FAM111A – Serine protease FAM111A, Homo sapiens

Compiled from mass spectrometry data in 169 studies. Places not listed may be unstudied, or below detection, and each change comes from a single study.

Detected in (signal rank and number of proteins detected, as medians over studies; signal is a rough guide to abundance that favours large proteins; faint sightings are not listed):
- head and neck squamous cell carcinoma tumor — rank 830 of 9200 (1 study)
- EBC-1 cells — rank 1000 of 7100 (1 study)
- LM2 cells — rank 1100 of 7400 (1 study)
- LP-1 cells — rank 1800 of 8100 (1 study)
- OPM-2 cells — rank 1900 of 8100 (1 study)
- THP-1 cells (Homo sapiens with Semliki Forest virus) — rank 1600 of 4900 (1 study)
- HaCaT cells (Homo sapiens with Human alphaherpesvirus 1) — rank 1900 of 6600 (1 study)
- 1BR3-hTERT cells — rank 2300 of 7400 (1 study)
- JJN-3 cells — rank 2500 of 8400 (1 study)
- NCI-H929 cells — rank 2800 of 8500 (1 study)
- HFFF-TERT fibroblasts (Homo sapiens with human cytomegalovirus) — rank 2400 of 5800 (1 study)
- giant cell tumor of bone cells — rank 2600 of 7000 (1 study)
- OVCAR-8 cells — rank 2600 of 6300 (2 studies, 1900 to 3300)
- glioblastoma cells — rank 3000 of 7200 (1 study)
- SCaBER cells — rank 2600 of 5400 (1 study)
- MDA-MB-231-LM2 cells — rank 2700 of 5600 (1 study)
- TEX cells — rank 3000 of 6800 (1 study)
- U937 cells — rank 3100 of 7300 (1 study)
- BT-20 cells — rank 3300 of 8100 (1 study)
- MDA-MB-468 cells — rank 3400 of 8200 (2 studies)
- K029A cells — rank 3100 of 6600 (1 study)
- AML cells — rank 2900 of 5800 (2 studies, 2100 to 3600)
- OCI-Ly1 cells — rank 3400 of 7900 (1 study)
- LPS141 cells — rank 3400 of 8200 (1 study)
- LNCaP AI cells — rank 3100 of 6700 (1 study)
- BLM cells — rank 3300 of 7700 (1 study)
- 2-cell embryo — rank 3000 of 6100 (1 study)
- BJ-5ta cells — rank 3200 of 6400 (1 study)
- UM-UC-3 cells — rank 2900 of 5200 (1 study)
- dermal microvascular endothelial cells — rank 3400 of 6500 (1 study)
- mesenchymal stem cells — rank 3600 of 7200 (2 studies, 1900 to 5200)
- bone marrow mesenchymal stem cells — rank 3500 of 7100 (1 study)
- KM12L4a cells — rank 3200 of 5600 (1 study)
- fibroblasts — rank 3700 of 7500 (2 studies, 3300 to 4000)
- SNU-423 cells — rank 3500 of 6600 (1 study)
- TIG-3 cells — rank 3500 of 6700 (1 study)
- hTERT RPE-1 cells — rank 3800 of 7800 (2 studies, 3400 to 4200)
- SNU-C5 cells (Homo sapiens with Escherichia coli) — rank 4100 of 9100 (1 study)
- MM.1S cells — rank 4000 of 8300 (1 study)
- THP-1 cells — rank 3500 of 6400 (3 studies, 1800 to 3700)
- osteoblasts — rank 3700 of 7100 (1 study)
- NCI-H1975 cells — rank 3900 of 7900 (1 study)
- MOLT-4 cells — rank 3300 of 5600 (2 studies, 2600 to 3900)
- KBM-7 cells — rank 3800 of 7500 (1 study)
- osteosarcoma cells — rank 3700 of 7100 (1 study)
- T-ALL cells — rank 3800 of 7500 (1 study)
- PNT1A cells — rank 3300 of 5300 (1 study)
- SNU-C5 cells — rank 4000 of 8000 (1 study)
- NALM-6 cells — rank 4000 of 8100 (1 study)
- SU.86.86 cells — rank 4000 of 7900 (1 study)
- SUM159PT cells — rank 3600 of 6400 (2 studies, 3600 to 3700)
- ERα-CALUX cells — rank 3100 of 4700 (1 study)
- T47D cells — rank 3400 of 5600 (1 study)
- WM239A cells — rank 3900 of 7200 (1 study)
- HUVEC-CS cells — rank 3500 of 5900 (1 study)
- cultured breast cell line — rank 3800 of 6900 (1 study)
- SK-MEL-28 cells — rank 4800 of 11000 (1 study)
- U2OS cells — rank 4000 of 7400 (7 studies, 2600 to 6000)
- fibroblasts (Homo sapiens with Murine respirovirus) — rank 4000 of 7300 (1 study)
- A375 cells — rank 4200 of 8000 (3 studies, 3500 to 5400)
- MD55A3 cells — rank 4100 of 7700 (1 study)
- SK-MEL-147 cells — rank 4200 of 8000 (1 study)
- HMC3 cells — rank 4300 of 8100 (2 studies, 3700 to 4800)
- pericytes (Homo sapiens with Human immunodeficiency virus 1 with Severe acute respiratory syndrome coronavirus 2) — rank 3800 of 6500 (1 study)
- MDA-MB-231 cells — rank 3800 of 6400 (9 studies, middle half 3000 to 4000)
- Hep3B2.1-7 cells — rank 4000 of 6600 (1 study)
- Ramos cells — rank 4000 of 6800 (1 study)
- SW1990 cells — rank 4100 of 7000 (1 study)
- A431 cells — rank 4400 of 8000 (2 studies, 4300 to 4500)
- AsPC-1 cells — rank 4000 of 6700 (1 study)
- LS174T cells — rank 3800 of 6000 (1 study)
- urothelial cells (Homo sapiens with BK polyomavirus) — rank 4300 of 7500 (1 study)
- N/TERT-1 keratinocytes — rank 4100 of 6900 (1 study)
- Jurkat cells — rank 4300 of 7500 (8 studies, middle half 4100 to 4500)
- glioma stem cells — rank 4600 of 8500 (2 studies, 4400 to 4800)
- pericytes — rank 4100 of 6500 (1 study)
- cancer cell lines — rank 4200 of 6900 (2 studies, 3900 to 4500)
- Calu-3 cells (Homo sapiens with Severe acute respiratory syndrome coronavirus 2) — rank 4400 of 7400 (2 studies, 4000 to 4700)
- pericytes (Homo sapiens with Severe acute respiratory syndrome coronavirus 2) — rank 4100 of 6500 (1 study)
- CD34+ hematopoietic stem/progenitor cells — rank 4300 of 7000 (1 study)
- HCT116 cells — rank 4400 of 7300 (8 studies, middle half 3800 to 4900)
- HT-1080 cells — rank 4800 of 8500 (2 studies, 3900 to 5600)
- MCF10A cells — rank 3900 of 5600 (1 study)
- SK-MEL-2 cells — rank 4600 of 8000 (1 study)
- H441 cells — rank 4500 of 7600 (1 study)
- induced pluripotent stem cells — rank 4400 of 7100 (1 study)
- lymphoma cell lines — rank 5000 of 9100 (1 study)
- CD8+ CAR-T cells — rank 4200 of 6400 (1 study)
- luminal progenitor cells — rank 4000 of 5800 (1 study)
- cervical squamous cell carcinoma cells — rank 4200 of 6300 (1 study)
- MFM223 and MDA-MB-231 cells — rank 4400 of 6900 (1 study)
- urothelial cells — rank 4600 of 7500 (1 study)
- Huh7 cells — rank 5500 of 11000 (1 study)
- LS180 cells — rank 5500 of 11000 (1 study)
- CD4+ T cells — rank 4700 of 7700 (2 studies, 4200 to 5200)
- HPAC cells — rank 4200 of 6100 (1 study)
- LS1034 cells — rank 4800 of 7900 (1 study)
- ARPE-19 cells — rank 4900 of 8300 (1 study)
- Caco-2 cells (Homo sapiens with Severe acute respiratory syndrome coronavirus 2) — rank 4700 of 7400 (1 study)
- SW480 cells — rank 5000 of 8500 (3 studies, 4000 to 5300)
- LNCaP cells — rank 5100 of 8800 (1 study)
- Calu-3 cells — rank 4700 of 7400 (1 study)
- SKOV3-IP1 cells — rank 4400 of 6300 (1 study)
- Caco-2 cells — rank 4700 of 7400 (1 study)
- MCF7 cells — rank 4800 of 7600 (2 studies, 3900 to 5700)
- BT-474 cells — rank 4900 of 7700 (2 studies, 3900 to 5900)
- DLD-1 cells — rank 5400 of 9300 (2 studies, 4900 to 5900)
- SEM cells — rank 5100 of 8100 (1 study)
- Ewing sarcoma cells — rank 4800 of 7300 (1 study)
- MelJuSo cells — rank 4600 of 6700 (1 study)
- 1321N1 cells — rank 5900 of 11000 (1 study)
- SW620 cells — rank 5100 of 7900 (1 study)
- embryoid bodies — rank 5600 of 9500 (1 study)
- K562 cells — rank 5200 of 8200 (2 studies, 4900 to 5500)
- OVCAR-3 cells — rank 5400 of 8700 (2 studies, 5000 to 5800)
- cultured cancer cells — rank 5300 of 8300 (1 study)
- HaCaT cells — rank 5400 of 8400 (3 studies, 1700 to 5800)
- A549 cells — rank 5200 of 7900 (2 studies, 4500 to 5900)
- PC-3 cells — rank 5400 of 8300 (2 studies, 5200 to 5700)
- NCI-H660 cells — rank 5800 of 9500 (1 study)
- NCI-H2030 cells — rank 5400 of 7900 (1 study)
- mobilized peripheral blood CD34+ cells — rank 5600 of 8300 (1 study)
- HT-29 cells — rank 5900 of 9100 (3 studies, 2400 to 5900)
- PANC-1 cells — rank 5900 of 8600 (1 study)
- foreskin fibroblasts — rank 6200 of 8800 (1 study)
- HEK293 cells — rank 7200 of 11000 (1 study)

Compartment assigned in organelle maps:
- nucleus — U2OS cells, NCI-H1568 cells, NCI-H1975 cells, NCI-H2009 cells, NCI-H727 cells, CFBE41o- cells

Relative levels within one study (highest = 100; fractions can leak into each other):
- HCC1954 cells 100, HCC1937 cells 69, HCC70 cells 61, SK-BR-3 cells 60, down to HCC1569 cells 37
- T47D cells 100, BT-20 cells 93, SUM149PT cells 88, HCC38 cells 86, down to HCC1419 cells 41
- MDA-MB-468 cells 100, MDA-MB-453 cells 99, MDA-MB-231 cells 95, HCC1937 cells 67, down to HCC2157 cells 40
- HT-29 cells 100, RKO cells 75, induced pluripotent stem cells 37
- SU.86.86 cells 100, TT cells 32, KYSE-270 cells 19
- RPE1 cells 100, U2OS cells 72, HCT116 cells 51, HEK293T cells 5
- LPS141 cells 100, BLM cells 98, NCI-H1975 cells 77, SK-MEL-147 cells 59, down to K562 cells 14

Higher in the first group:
- human A549 lung epithelial cells carrying an ISG15-promoter Renilla reporter (AIR cells); IFN-beta deltaS13 10x vs mock: 2.8x (n=3)
- primary B cells isolated from human peripheral blood and cultured; EBV infection (4 days) vs uninfected: 4.1x (n=3)
- primary B cells isolated from human peripheral blood and cultured; EBV infection (7 days) vs uninfected: 3.2x (n=3)
- primary B cells isolated from human peripheral blood and cultured; EBV infection (14 days) vs uninfected: 2.7x (n=3)
- primary B cells isolated from human peripheral blood and cultured; EBV infection (28 days) vs uninfected: 2.4x (n=3)
- human foreskin fibroblast line hFF; SBDS siRNA vs AllStars control siRNA, 2 days: 1.4x (n=3)
- human hTERT-RPE-1 cells synchronised with palbociclib; 10 h (G2) vs 0 h after release from palbociclib arrest: 1.4x (n=2)
- human hTERT-RPE-1 cells synchronised with palbociclib; 15 h (M/early G1) vs 0 h after release from palbociclib arrest: 1.6x (n=2)
- human induced pluripotent stem cells differentiated into keratinocytes in culture; passage 0 vs day 17 of differentiation: 1.5x (n=5)
- human Jurkat T cells; activation for 18 h vs unstimulated: 1.6x (n=3)
- human K029A melanoma cells; pitavastatin plus GGPP vs pitavastatin alone, in BRAF-inhibitor resistant cells: 1.4x (n=3)
- human MCF7 breast cancer cells; long-term estrogen-deprived (LTED) cells in their own estrogen-free medium vs parental cells in normal medium: 1.7x (n=3)
- human MCF7 breast cancer cells; long-term estrogen deprivation vs parental regular medium: 1.7x (n=3)
- human pancreatic ductal adenocarcinoma cells; subasumstat (24 h) vs vehicle control (24 h): 3.1x (n=3)
- human RPE1 cells arrested in G1 with palbociclib; palbociclib alone (enlarged) vs palbociclib plus Torin1 for 6 days: 2.1x (n=3)
- human RPE1 cells arrested in G1 with palbociclib; enlarged cells vs contact-inhibited cells, both in palbociclib for 6 days: 1.9x (n=3)
- PMA-differentiated human THP-1 macrophages; heat-inactivated MVA (12 h) vs mock-infected (12 h): 1.6x (n=2)
- human TOV-112D ovarian cancer cells treated with transfection reagent; tRNALeu(TAA) transfection vs no tRNA, both with 100 nM camptothecin: 1.7x (n=3)
- human U1 promonocytic cells latently infected with HIV-1; prostratin vs untreated: 1.5x (n=3)
- chromatin fraction of human U2OS cells; H2O2 (60 min) vs untreated: 2.3x (n=4)

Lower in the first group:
- human 1BR3-hTERT immortalized fibroblasts; 6 Gy irradiation (48 h) vs untreated, in PBRM1 knockout cells: 2.1x (n=2)
- human 22Rv1 prostate cancer cells; long-term zinc treatment vs untreated: 1.9x (n=3)
- differentiated polarized monolayers of human ARPE-19 cells; LPS (24 h) vs untreated: 1.3x (n=3)
- human CD4+ T cells infected in vitro with wild-type HIV-1; tazemetostat vs DMSO, wild-type HIV-1 infection: 1.5x (n=6)
- embryoid bodies differentiated from human hi12 iPSCs vs human hi12 induced pluripotent stem cells; embryoid bodies vs iPSCs: 7.7x (n=3)
- embryoid bodies differentiated from human HS980 embryonic stem cells vs human HS980 embryonic stem cells; embryoid body differentiation vs undifferentiated stem cells: 1.4x (n=3)
- human gingival fibroblasts cultured in vitro; HSV-1 infection 72 h vs 0 h: 2.2x (n=3)
- patient-derived GNS166 glioma stem cells cultured as adherent neural stem cell cultures; 5 µM FRB44 vs untreated: 1.6x (n=4)
- patient-derived GNS166 glioma stem cells cultured as adherent neural stem cell cultures; 5 µM FRB56 vs untreated: 2.2x (n=4)
- human Hep3B hepatoma cells with endogenous PNPLA3 (HiBiT-tagged); PNPLA3-I148M vs wild-type PNPLA3, both treated with oleic acid for 16 h: 1.6x (n=8)
- human HMC3 microglial cells; narciclasine (24 h) vs DMSO: 1.5x (n=3)
- NP-40-insoluble fraction of human IMR90 lung fibroblasts; replicative senescent vs proliferative: 1.9x (n=4)
- NP-40-insoluble fraction of human IMR90 lung fibroblasts; replicative senescent vs proliferative, both ATP-supplemented: 1.8x (n=4)
- total lysate of human IMR90 lung fibroblasts; replicative senescent vs proliferative: 1.8x (n=4)
- proliferative early-passage human IMR90 lung fibroblasts; Inflachromene (5 days) vs untreated: 2.9x (n=3)
- proliferative early-passage human IMR90 lung fibroblasts; DMAG-17 (3 days) vs untreated: 2.8x (n=3)
- proliferative early-passage human IMR90 lung fibroblasts; serum starvation (0.01% FBS, 1 day) vs complete medium: 2.2x (n=3)
- proliferative early-passage human IMR90 lung fibroblasts; hydrogen peroxide (2 h, lysed 24 h later) vs untreated: 1.9x (n=3)
- human IMR90 lung fibroblasts; replicative senescence vs proliferative cells: 1.9x (n=4)
- H9 human embryonic stem cells differentiating into induced neurons by NGN2 induction; day 1 vs day 0 of neuronal differentiation: 1.8x (n=2)
- H9 human embryonic stem cells differentiating into induced neurons by NGN2 induction; day 2 vs day 0 of neuronal differentiation: 3.2x (n=2)
- H9 human embryonic stem cells differentiating into induced neurons by NGN2 induction; day 4 vs day 0 of neuronal differentiation: 3.8x (n=2)
- H9 human embryonic stem cells differentiating into induced neurons by NGN2 induction; day 6 vs day 0 of neuronal differentiation: 3.7x (n=2); this study has 3 more such comparisons
- human iPSC-derived cells carrying doxycycline-inducible NGN2, cultured feeder-free; day 7 of neuronal induction vs undifferentiated iPSCs: quantified only in iPSC (n=3)
- human iPSC-derived cells carrying doxycycline-inducible NGN2, cultured feeder-free; day 14 of neuronal induction vs undifferentiated iPSCs: quantified only in iPSC (n=3)
- human KOLF2.1J iPSCs differentiated into neurons in culture; day 3 of neuronal differentiation vs undifferentiated iPSCs: quantified only in day 0 (n=5)
- human K029A melanoma cells; pitavastatin (24 h) vs DMSO, in BRAF-inhibitor resistant cells: 1.4x (n=3)
- human MCF7 breast cancer cells; tamoxifen-resistant (TAMR) vs parental, both serum-starved and unstimulated: 1.7x (n=3)
- human MDA-MB-231 breast cancer cells; CD44 siRNA knockdown vs control: 1.9x (n=3)
- human MDA-MB-231 breast cancer cells; palbociclib (7 days) vs DMSO, in serum-containing medium: 2.1x (n=2)
- human MDA-MB-231 breast cancer cells; palbociclib (7 days) vs DMSO, serum-free medium for the last 24 h: 2.6x (n=3)
- human MDA-MB-231 triple-negative breast cancer cells; TR-57 (150 nM, 48 h) vs DMSO vehicle: 1.6x (n=11)
- human MDA-MB-468 breast cancer cells; CD44 siRNA knockdown vs control: 1.4x (n=3)
- human MM.1S multiple myeloma cells; palbociclib (24 h) vs DMSO: 1.4x (n=2)
- human MM.1S multiple myeloma cells; E14 (1 µM, 18 h) vs DMSO: 2x (n=4)
- human NCI-H1944 lung adenocarcinoma cells; IFN-γ (48 h) vs no IFN-γ, both with PTP4A1 siRNA: 1.4x (n=3)
- human OMM2.5 uveal melanoma cells expressing Cas9 with a doxycycline-inducible CDS2 sgRNA; doxycycline-induced CDS2 knockout vs DMSO vehicle: 2.8x (n=3)
- human PaTu-8902 pancreatic cancer cells; 5 uM brequinar (24 h) vs DMSO: 1.6x (n=3)
- human PaTu-8902 pancreatic cancer cells; 500 nM brequinar (7 days) vs DMSO: 1.7x (n=3)
- human PaTu-8902 pancreatic cancer cells; 5 uM brequinar (7 days) vs DMSO: 2.2x (n=3)
- human PaTu-8988T pancreatic cancer cells; 5 uM brequinar (24 h) vs DMSO: 1.8x (n=3)
- human PC3 cells; compound T (48 h) vs DMSO: 2.5x (n=3)
- human RWPE-1 benign prostate epithelial cells; KSFM vs MEM culture medium in RWPE-1 cells: 1.6x (n=3)
- human SW1222 colorectal cancer cells; acidic pH 6.4 vs pH 7.4, both in hypoxia: 1.5x (n=3)
- human U2OS osteosarcoma cells; Nutlin-3a (24 h) vs DMSO, in RFX7 knock-out cells: 1.9x (n=10)
- human UM-Chor1 chordoma cells expressing Cas9; TBXT-inhibiting DARPin D4 vs control DARPin E3_5, both with IGFBP3 knockout: 1.6x (n=3)

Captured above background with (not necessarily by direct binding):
- nascent DNA iPOND pull-downs from human HCT116 cells; EdU-biotin nascent DNA pull-down vs no biotin-azide control: quantified only in untreated (n=3)
- His6-tagged bait pull-downs on m-IMAC columns from human MCF-7 cell lysate; His6-Max pull-down vs His6-GFP control pull-down: 3.4x (n=3, technical repeats)
- StcE E447D mucin pull-downs from human SK-BR-3 breast cancer cell lysate vs human SK-BR-3 breast cancer cell lysate; StcE E447D pull-down vs unenriched lysate: 560x (n=3)
- GFP-Trap pull-downs from human U2OS cells with doxycycline-inducible GFP-FAM111 constructs; GFP-FAM111A wild type with doxycycline vs no doxycycline: 61x (n=3)

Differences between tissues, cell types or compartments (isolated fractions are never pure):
- Homo sapiens CD4+ T cells; nucleus vs cytosol, resting cells: 5.6x higher (n=3)
- Homo sapiens; HT-29 cells vs iPSCs: 2.7x higher (n=3)
- Homo sapiens; RKO cells vs iPSCs: 2x higher (n=3)

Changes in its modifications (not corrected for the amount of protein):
- S12 phosphorylation (Q96PZ2): human BL-2 Burkitt lymphoma cells; 30 min anti-IgM stimulation vs unstimulated, both with DMSO solvent: 1.9x higher (n=2)
- S12 phosphorylation (Q96PZ2): human NCI-H358 lung cancer cells; MRTX1257 (24 h) vs DMSO: 2.3x lower (n=4)
- S12 phosphorylation (Q96PZ2): human PANC-1 pancreatic carcinoma cells; vvDD-IL2 vaccinia virus infection vs mock: 2.6x higher (n=4)
- S26 phosphorylation (Q96PZ2): human BL-2 Burkitt lymphoma cells; 30 min anti-IgM stimulation vs unstimulated, both with DMSO solvent: 3.3x lower (n=2)
- S26 phosphorylation (Q96PZ2): human RPE1 epithelial cells; DYRK1B-SFB overexpression (doxycycline, 36 h) vs DYRK1B control line: 2.2x lower (n=2)
- S26 phosphorylation (Q96PZ2): human RPE-1 retinal pigment epithelial cells; DYRK1A(WT)-SFB overexpression vs parental: 2.2x lower (n=4)
- S26 phosphorylation (Q96PZ2): human RPE-1 retinal pigment epithelial cells; kinase-dead DYRK1A(K188R)-SFB vs wild-type DYRK1A-SFB overexpression: 2.6x higher (n=4)
- S26 phosphorylation (Q96PZ2): human SW-480 colorectal adenocarcinoma cells; LB-100 (4 µM, 12 h) vs untreated: 3.6x higher (n=4)
- S29 phosphorylation (Q96PZ2): human PANC-1 pancreatic carcinoma cells; vvDD-IL2 vaccinia virus infection vs mock: 1.6x higher (n=4)